## skfC Sporulation-killing factor biosynthesis protein SkfC, Bacillus subtilis

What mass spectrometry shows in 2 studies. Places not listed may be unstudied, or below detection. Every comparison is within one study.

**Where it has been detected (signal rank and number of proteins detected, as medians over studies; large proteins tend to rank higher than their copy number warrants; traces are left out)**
  spores — no. 970 of 1800 (1 study)

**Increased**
  pellicle biofilm of Bacillus subtilis NCIB 3610 | 20 h vs 8 h of biofilm growth | 6.2-fold (n=3)
  pellicle biofilm of Bacillus subtilis NCIB 3610 | 32 h vs 8 h of biofilm growth | 16-fold (n=3)